**High-fat diet versus chow in the aorta of Ldlr-deficient mice at 6 months (rows 1–258 of 517)**

Ldlr-deficient mice fed a high-fat diet develop advanced atherosclerotic lesions, with macrophage-rich plaques and matrix remodelling, by around 6 months. Aortas were taken after 6 months on a high-fat diet or on regular chow. Each sample was a pool of ten aortae measured by label-free mass spectrometry.

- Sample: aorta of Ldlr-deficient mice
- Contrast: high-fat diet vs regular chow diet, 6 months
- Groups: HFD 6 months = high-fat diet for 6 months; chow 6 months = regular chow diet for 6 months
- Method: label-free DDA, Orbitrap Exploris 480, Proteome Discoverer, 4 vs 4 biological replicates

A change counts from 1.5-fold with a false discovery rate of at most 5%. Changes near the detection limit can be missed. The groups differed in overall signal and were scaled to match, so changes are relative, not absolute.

Of 1496 proteins tested, 273 were higher and 244 lower in “HFD 6 months” than in “chow 6 months”.

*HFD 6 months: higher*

| symbol | protein name | factor | replicates agreeing |
| --- | --- | --- | --- |
| Spp1 | Osteopontin | 86× | 4/4 |
| Comp | Cartilage oligomeric matrix protein | 49× | 4/4 |
| Chad | Chondroadherin | 29× | 4/4 |
| Ctsl | Procathepsin L | 28× | 4/4 |
| C1qc | Complement C1q subcomponent subunit C | 24× | 4/4 |
| Hexa | Beta-hexosaminidase subunit alpha | 21× | 4/4 |
| Igkv13-85 | Immunoglobulin kappa chain variable 13-85 | 19× | 4/4 |
| Fabp5 | Fatty acid-binding protein 5 | 18× | 4/4 |
| Pltp | Phospholipid transfer protein | 18× | 4/4 |
| Vcam1 | Vascular cell adhesion protein 1 | 18× | 4/4 |
| C1qb | Complement C1q subcomponent subunit B | 16× | 4/4 |
| Tnc | Tenascin | 15× | 4/4 |
| Prg4 | Proteoglycan 4 | 15× | 4/4 |
| Mgp | Matrix Gla protein | 13× | 4/4 |
| Mmp12 | Macrophage metalloelastase | 13× | 4/4 |
| Mmp2 | 72 kDa type IV collagenase | 13× | 4/4 |
| Cotl1 | Coactosin-like protein | 12× | 4/4 |
| Cd5l | CD5 antigen-like | 12× | 4/4 |
| Lgals3 | Galectin-3 | 11× | 4/4 |
| Hexb | Beta-hexosaminidase subunit beta | 10× | 4/4 |
| Lcp1 | Plastin-2 | 9.6× | 4/4 |
| Col12a1 | Collagen alpha-1(XII) chain | 9.4× | 4/4 |
| Ctsz | Cathepsin Z | 9× | 4/4 |
| Psap | Prosaposin | 8.5× | 4/4 |
| P01644 | Ig kappa chain V-V region HP R16.7 | 8× | 4/4 |
| Lamp1 | Lysosome-associated membrane glycoprotein 1 | 7.7× | 4/4 |
| Coro1a | Coronin-1A | 7.6× | 4/4 |
| C1s1 | Complement C1s-1 subcomponent | 7.5× | 4/4 |
| Ctsb | Cathepsin B | 7.4× | 4/4 |
| Ltbp2 | Latent-transforming growth factor beta-binding protein 2 | 7.3× | 4/4 |
| Fkbp10 | Peptidyl-prolyl cis-trans isomerase FKBP10 | 7.2× | 4/4 |
| Atp6v1e1 | V-type proton ATPase subunit E 1 | 7.1× | 4/4 |
| Mmp3 | Matrix metallopeptidase 3 | 7× | 4/4 |
| Lyz2 | Lysozyme C-2 | 6.9× | 4/4 |
| Fn1 | Fibronectin | 6.9× | 4/4 |
| Itih3 | Inter-alpha-trypsin inhibitor heavy chain H3 | 6.7× | 4/4 |
| Ppt1 | Palmitoyl-protein thioesterase 1 | 6.2× | 4/4 |
| Plek | Pleckstrin | 6× | 4/4 |
| Ctsd | Cathepsin D | 5.7× | 4/4 |
| Atp6v1h | V-type proton ATPase subunit H | 5.7× | 4/4 |
| Cnpy2 | Protein canopy homolog 2 | 5.6× | 4/4 |
| Atp6v1b2 | V-type proton ATPase subunit B, brain isoform | 5.4× | 4/4 |
| Clec11a | C-type lectin domain family 11 member A | 5.3× | 4/4 |
| Cpq | Carboxypeptidase Q | 5.3× | 4/4 |
| P01656 | Ig kappa chain V-III region MOPC 70 | 5.2× | 4/4 |
| Rpl22 | Large ribosomal subunit protein eL22 | 5.2× | 4/4 |
| Ptgr3 | Prostaglandin reductase-3 | 5.2× | 4/4 |
| Arl8b | ADP-ribosylation factor-like protein 8B | 5.1× | 4/4 |
| Saa4 | Serum amyloid A-4 protein | 5.1× | 4/4 |
| Igkv12-44 | Immunoglobulin kappa variable 12-44 | 5× | 4/4 |
| Ucp1 | Mitochondrial brown fat uncoupling protein 1 | 5× | 4/4 |
| Atp6v1a | V-type proton ATPase catalytic subunit A | 4.9× | 4/4 |
| Serpina3n | Serine protease inhibitor A3N | 4.9× | 4/4 |
| P01638 | Ig kappa chain V-V region L6 | 4.9× | 4/4 |
| H1-1 | Histone H1.1 | 4.8× | 4/4 |
| Ppic | Peptidyl-prolyl cis-trans isomerase C | 4.8× | 4/4 |
| Fmod | Fibromodulin | 4.6× | 4/4 |
| Ccdc80 | Coiled-coil domain-containing protein 80 | 4.5× | 4/4 |
| Lamp2 | Lysosome-associated membrane glycoprotein 2 | 4.5× | 4/4 |
| Col14a1 | Collagen alpha-1(XIV) chain | 4.5× | 4/4 |
| Igkv5-39 | Immunoglobulin kappa variable 5-39 | 4.5× | 4/4 |
| Atp1b3 | Sodium/potassium-transporting ATPase subunit beta-3 | 4.5× | 4/4 |
| Niban2 | Protein Niban 2 | 4.3× | 4/4 |
| Frzb | Secreted frizzled-related protein 3 | 4.1× | 4/4 |
| Clu | Clusterin | 4.1× | 4/4 |
| Apoe | Apolipoprotein E | 4.1× | 4/4 |
| Qsox1 | Sulfhydryl oxidase 1 | 4× | 4/4 |
| S100a11 | Protein S100-A11 | 4× | 4/4 |
| Cst3 | Cystatin-C | 4× | 4/4 |
| H2-D1 | H-2 class I histocompatibility antigen, D-B alpha chain | 3.9× | 4/4 |
| Uap1l1 | UDP-N-acetylhexosamine pyrophosphorylase-like protein 1 | 3.9× | 4/4 |
| H1-5 | Histone H1.5 | 3.8× | 4/4 |
| C1qa | Complement C1q subcomponent subunit A | 3.7× | 4/4 |
| Sar1a | GTP-binding protein SAR1a | 3.7× | 4/4 |
| Sdf2l1 | Stromal cell-derived factor 2-like protein 1 | 3.7× | 4/4 |
| Aldob | Fructose-bisphosphate aldolase B | 3.6× | 3/3 |
| Tnfrsf11b | Tumor necrosis factor receptor superfamily member 11B | 3.6× | 4/4 |
| Tmsb10 | Thymosin beta-10 | 3.6× | 4/4 |
| Fbln2 | Fibulin-2 | 3.6× | 4/4 |
| Cndp2 | Cytosolic non-specific dipeptidase | 3.6× | 4/4 |
| Xdh | Xanthine dehydrogenase/oxidase | 3.5× | 4/4 |
| Ighg3 | Immunoglobulin heavy constant gamma 3 | 3.4× | 4/4 |
| Capg | Macrophage-capping protein | 3.4× | 4/4 |
| Srpx2 | Sushi repeat-containing protein SRPX2 | 3.4× | 4/4 |
| Ighm | Immunoglobulin heavy constant mu | 3.4× | 4/4 |
| Igkv1-117 | Immunoglobulin kappa variable 1-117 | 3.4× | 4/4 |
| Gm10320 | Predicted pseudogene 10320 | 3.3× | 4/4 |
| Abhd12 | Lysophosphatidylserine lipase ABHD12 | 3.2× | 4/4 |
| Tubb1 | Tubulin beta-1 chain | 3.2× | 4/4 |
| Ighg2b | Immunoglobulin heavy constant gamma 2B | 3.2× | 4/4 |
| Dpp7 | Dipeptidyl peptidase 2 | 3.2× | 4/4 |
| F2 | Prothrombin | 3.1× | 4/4 |
| Erp29 | Endoplasmic reticulum resident protein 29 | 3.1× | 4/4 |
| Eef1b2 | Eukaryotic translation elongation factor 1 beta 2 | 3.1× | 4/4 |
| Ighv1-82 | Immunoglobulin heavy variable 1-82 | 3.1× | 4/4 |
| Rbp4 | Retinol-binding protein 4 | 3.1× | 4/4 |
| Ecm1 | Extracellular matrix protein 1 | 3× | 4/4 |
| Tpp1 | Tripeptidyl-peptidase 1 | 3× | 4/4 |
| Apob | Apolipoprotein B-100 | 3× | 4/4 |
| Stx7 | Syntaxin-7 | 3× | 4/4 |
| Rpl31 | Large ribosomal subunit protein eL31 | 3× | 4/4 |
| Ostf1 | Osteoclast-stimulating factor 1 | 2.9× | 4/4 |
| Itih1 | Inter-alpha-trypsin inhibitor heavy chain H1 | 2.9× | 4/4 |
| Atp6v0a1 | V-type proton ATPase 116 kDa subunit a 1 | 2.9× | 4/4 |
| Igkc | Immunoglobulin kappa constant | 2.9× | 4/4 |
| Hp | Haptoglobin | 2.9× | 4/4 |
| Cope | Coatomer subunit epsilon | 2.8× | 4/4 |
| Cpn2 | Carboxypeptidase N subunit 2 | 2.8× | 4/4 |
| Rpl27a | Large ribosomal subunit protein uL15 | 2.8× | 4/4 |
| Thbs1 | Thrombospondin-1 | 2.8× | 4/4 |
| Plec | Plectin | 2.8× | 4/4 |
| Rps19 | 40S ribosomal protein S19 | 2.7× | 4/4 |
| Ikbip | Inhibitor of nuclear factor kappa-B kinase-interacting protein | 2.7× | 4/4 |
| Cpt1b | Carnitine O-palmitoyltransferase 1, muscle isoform | 2.7× | 4/4 |
| C9 | Complement component C9 | 2.7× | 4/4 |
| C1qtnf5 | Complement C1q tumor necrosis factor-related protein 5 | 2.7× | 4/4 |
| Ssr1 | Signal sequence receptor subunit alpha | 2.7× | 4/4 |
| Lrrc59 | Leucine-rich repeat-containing protein 59 | 2.7× | 4/4 |
| Rab7a | Ras-related protein Rab-7a | 2.7× | 4/4 |
| Cfh | Complement factor H | 2.6× | 4/4 |
| Cfi | Complement factor I | 2.6× | 4/4 |
| Rpl9-ps6 | 60S ribosomal protein L9 | 2.6× | 4/4 |
| Tgfbi | Transforming growth factor-beta-induced protein ig-h3 | 2.6× | 4/4 |
| Arf6 | ADP-ribosylation factor 6 | 2.6× | 4/4 |

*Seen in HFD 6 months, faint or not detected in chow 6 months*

| gene | protein | replicates detected |
| --- | --- | --- |
| Gusb | Beta-glucuronidase | 4/4 |
| Nceh1 | Neutral cholesterol ester hydrolase 1 | 4/4 |
| Pld3 | 5'-3' exonuclease PLD3 | 4/4 |
| Ctss | Cathepsin S | 4/4 |
| Htra4 | Serine protease HTRA4 | 4/4 |
| Ptpn6 | Tyrosine-protein phosphatase non-receptor type 6 | 4/4 |
| Sgpl1 | Sphingosine-1-phosphate lyase 1 | 4/4 |
| Igkv12-46 | Immunoglobulin kappa variable 12-46 | 4/4 |
| Plin2 | Perilipin-2 | 4/4 |
| Hk2 | Hexokinase-2 | 4/4 |
| Mmp19 | Matrix metalloproteinase-19 | 4/4 |

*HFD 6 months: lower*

| gene | name | factor | replicates agreeing |
| --- | --- | --- | --- |
| Map2k1 | Dual specificity mitogen-activated protein kinase kinase 1 | 11× | 4/4 |
| Calm2 | Calmodulin-2 | 10× | 4/4 |
| Efhd2 | EF-hand domain-containing protein D2 | 6.4× | 3/3 |
| Col5a1 | Collagen alpha-1(V) chain | 5.7× | 3/3 |
| Gucy1a1 | Guanylate cyclase soluble subunit alpha-1 | 5.4× | 4/4 |
| Serpina1e | Alpha-1-antitrypsin 1-5 | 5.2× | 4/4 |
| S100a6 | Protein S100-A6 | 4.8× | 4/4 |
| Cops3 | COP9 signalosome complex subunit 3 | 4.5× | 4/4 |
| Atp5mk | ATP synthase F(0) complex subunit k, mitochondrial | 3.7× | 4/4 |
| Acyp1 | Acylphosphatase | 3.6× | 4/4 |
| Pbxip1 | Pre-B-cell leukemia transcription factor-interacting protein 1 | 3.6× | 4/4 |
| Enah | Protein enabled homolog | 3.5× | 4/4 |
| Nebl | LIM zinc-binding domain-containing Nebulette | 3.5× | 4/4 |
| Hdac1 | Histone deacetylase 1 | 3.4× | 4/4 |
| Ctnna1 | Catenin alpha-1 | 3.4× | 2/2 |
| Ank1 | Ankyrin-1 | 3.3× | 4/4 |
| Dpep1 | Dipeptidase 1 | 3.2× | 4/4 |
| Kgd4 | Alpha-ketoglutarate dehydrogenase component 4 | 3.2× | 4/4 |
| Zyx | Zyxin | 3.1× | 4/4 |
| Plekho2 | Pleckstrin homology domain-containing family O member 2 | 3.1× | 3/3 |
| Csrp1 | Cysteine and glycine-rich protein 1 | 3.1× | 4/4 |
| Epdr1 | Mammalian ependymin-related protein 1 | 3× | 4/4 |
| Pcmt1 | Protein-L-isoaspartate O-methyltransferase | 3× | 4/4 |
| Fbn1 | Fibrillin-1 | 3× | 4/4 |
| Cald1 | Caldesmon 1 | 3× | 4/4 |
| Pawr | PRKC apoptosis WT1 regulator protein | 3× | 4/4 |
| Pgm5 | Phosphoglucomutase-like protein 5 | 3× | 4/4 |
| Jph2 | Junctophilin-2 | 2.9× | 4/4 |
| Ldb3 | LIM domain-binding protein 3 | 2.9× | 4/4 |
| Pecam1 | Platelet endothelial cell adhesion molecule | 2.9× | 4/4 |
| Macroh2a2 | Core histone macro-H2A.2 | 2.8× | 2/2 |
| Cnn3 | Calponin-3 | 2.8× | 4/4 |
| Sgcb | Beta-sarcoglycan | 2.8× | 4/4 |
| Mcam | Cell surface glycoprotein MUC18 | 2.8× | 4/4 |
| Filip1l | Filamin A-interacting protein 1-like | 2.8× | 4/4 |
| Sntb1 | Beta-1-syntrophin | 2.7× | 4/4 |
| Tes | Testin | 2.7× | 4/4 |
| App | Amyloid-beta A4 protein | 2.7× | 4/4 |
| Pdlim7 | PDZ and LIM domain protein 7 | 2.7× | 4/4 |
| Cnn1 | Calponin-1 | 2.7× | 4/4 |
| Synpo2 | Synaptopodin-2 | 2.6× | 4/4 |
| Tubb4a | Tubulin beta-4A chain | 2.6× | 4/4 |
| Phpt1 | 14 kDa phosphohistidine phosphatase | 2.6× | 4/4 |
| Gsta3 | Glutathione S-transferase A3 | 2.6× | 4/4 |
| Mtdh | Protein LYRIC | 2.6× | 4/4 |
| Cyrib | CYFIP-related Rac1 interactor B | 2.6× | 4/4 |
| Adsl | Adenylosuccinate lyase | 2.6× | 4/4 |
| Eno3 | Beta-enolase | 2.6× | 4/4 |
| Reep5 | Receptor expression-enhancing protein | 2.6× | 4/4 |
| Sorbs3 | Vinexin | 2.5× | 4/4 |
| Sgcg | Gamma-sarcoglycan | 2.5× | 4/4 |
| Sorbs1 | Sorbin and SH3 domain-containing protein 1 | 2.5× | 4/4 |
| Me1 | NADP-dependent malic enzyme | 2.5× | 4/4 |
| Csrp2 | Cysteine and glycine-rich protein 2 | 2.5× | 4/4 |
| Pygb | Glycogen phosphorylase, brain form | 2.5× | 4/4 |
| Tagln | Transgelin | 2.4× | 4/4 |
| Cavin2 | Caveolae-associated protein 2 | 2.4× | 4/4 |
| Msrb3 | Peptide-methionine (R)-S-oxide reductase | 2.4× | 4/4 |
| Ca1 | Carbonic anhydrase 1 | 2.4× | 4/4 |
| Sgce | Epsilon-sarcoglycan | 2.4× | 4/4 |
| Pdlim3 | PDZ and LIM domain protein 3 | 2.4× | 4/4 |
| Dmd | Dystrophin | 2.4× | 4/4 |
| Sgcd | Delta-sarcoglycan | 2.4× | 4/4 |
| Ppp1r12a | Protein phosphatase 1 regulatory subunit 12A | 2.4× | 4/4 |
| Dstn | Destrin | 2.4× | 4/4 |
| Tpm1 | Tpm1 protein | 2.4× | 4/4 |
| Myh11 | Myosin-11 | 2.4× | 4/4 |
| H1-0 | Histone H1.0 | 2.4× | 4/4 |
| Vasp | Vasodilator-stimulated phosphoprotein | 2.4× | 4/4 |
| Sorbs2 | Sorbin and SH3 domain-containing protein 2 | 2.4× | 4/4 |
| Fmo1 | Flavin-containing monooxygenase 1 | 2.3× | 4/4 |
| Eml1 | Echinoderm microtubule-associated protein-like 1 | 2.3× | 4/4 |
| Tpm2 | Tropomyosin beta chain | 2.3× | 4/4 |
| Hmgcs2 | Hydroxymethylglutaryl-CoA synthase, mitochondrial | 2.3× | 4/4 |
| Prkg1 | cGMP-dependent protein kinase 1 | 2.3× | 4/4 |
| Slmap | Sarcolemmal membrane-associated protein | 2.3× | 4/4 |
| Mylk | Myosin light chain kinase, smooth muscle | 2.3× | 4/4 |
| Oxct1 | Succinyl-CoA:3-ketoacid coenzyme A transferase 1, mitochondrial | 2.3× | 4/4 |
| Cap2 | Adenylyl cyclase-associated protein 2 | 2.3× | 4/4 |
| Itga8 | Integrin alpha-8 | 2.2× | 4/4 |
| Cav2 | Caveolin-2 | 2.2× | 4/4 |
| Aoc3 | Amine oxidase [copper-containing] 3 | 2.2× | 4/4 |
| Plin4 | Perilipin-4 | 2.2× | 4/4 |
| Bpgm | Bisphosphoglycerate mutase | 2.2× | 4/4 |
| Ckm | Creatine kinase M-type | 2.2× | 4/4 |
| Abi3bp | ABI family member 3-binding protein | 2.2× | 4/4 |
| Plcb4 | 1-phosphatidylinositol 4,5-bisphosphate phosphodiesterase | 2.2× | 4/4 |
| Dguok | Deoxyguanosine kinase, mitochondrial | 2.2× | 4/4 |
| Pgm1 | Phosphoglucomutase-1 | 2.1× | 4/4 |
| Gstm1 | Glutathione S-transferase Mu 1 | 2.1× | 4/4 |
| Cavin3 | Caveolae-associated protein 3 | 2.1× | 4/4 |
| Ca3 | Carbonic anhydrase 3 | 2.1× | 4/4 |
| Npnt | Nephronectin | 2.1× | 4/4 |
| Hspa2 | Heat shock-related 70 kDa protein 2 | 2.1× | 4/4 |
| Flna | Filamin-A | 2.1× | 4/4 |
| Gdi1 | Rab GDP dissociation inhibitor alpha | 2.1× | 4/4 |
| Rock1 | Rho-associated protein kinase 1 | 2.1× | 4/4 |
| Adcy5 | Adenylate cyclase type 5 | 2.1× | 4/4 |
| Slc4a1 | Band 3 anion transport protein | 2.1× | 4/4 |
| Aspn | Asporin | 2.1× | 4/4 |
| Parva | Alpha-parvin | 2.1× | 4/4 |
| Ilk | Scaffold protein ILK | 2.1× | 4/4 |
| Acta2 | Actin, aortic smooth muscle | 2.1× | 4/4 |
| Lmod1 | Leiomodin-1 | 2.1× | 4/4 |
| Galk1 | Galactokinase | 2.1× | 4/4 |
| Ntn1 | Netrin-1 | 2.1× | 4/4 |
| Tln1 | Talin-1 | 2.1× | 4/4 |
| Lpp | Lipoma-preferred partner homolog | 2.1× | 4/4 |
| Gstt1 | Glutathione S-transferase theta-1 | 2× | 4/4 |
| Snx18 | Sorting nexin | 2× | 4/4 |
| Ca2 | Carbonic anhydrase 2 | 2× | 4/4 |
| Smtn | Smoothelin | 2× | 4/4 |
| Inmt | Indolethylamine N-methyltransferase | 2× | 4/4 |
| Tagln2 | Transgelin-2 | 2× | 4/4 |
| Pfkm | ATP-dependent 6-phosphofructokinase, muscle type | 2× | 4/4 |
| Rab5b | Ras-related protein Rab-5B | 2× | 4/4 |
| Lmcd1 | LIM and cysteine-rich domains protein 1 | 2× | 4/4 |
| Map1b | Microtubule-associated protein 1B | 2× | 4/4 |
| Sun2 | SUN domain-containing protein 2 | 2× | 4/4 |
| Acta1 | Actin, alpha skeletal muscle | 2× | 4/4 |
| Smoc1 | SPARC-related modular calcium-binding protein 1 | 2× | 4/4 |
| Serpinc1 | Antithrombin-III | 2× | 4/4 |
| Ldhb | L-lactate dehydrogenase B chain | 2× | 4/4 |

Osteopontin, COMP and chondroadherin show the largest increases, pointing to matrix remodelling and osteochondrogenic change in advanced lesions. Cathepsin S, perilipin-2 and neutral cholesterol ester hydrolase were detected only on the high-fat diet, alongside elevated Mmp12, CD5 antigen-like and galectin-3, all typical of lipid-handling plaque macrophages. Decreases include smooth-muscle cytoskeleton and adhesion proteins such as caldesmon, zyxin, CSRP1 and palladin, likely reflecting plaque displacing medial cells.